PG 40:1

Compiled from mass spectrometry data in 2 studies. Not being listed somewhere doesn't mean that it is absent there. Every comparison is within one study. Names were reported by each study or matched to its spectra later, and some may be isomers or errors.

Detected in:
- BT-549 cells (Homo sapiens); 1 study
- Neuro2A cells (Mus musculus); 1 study

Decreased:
- human BT-549 breast cancer cells; ACSL1 siRNA vs non-targeting siRNA, both with vehicle: 2.1× (n=3)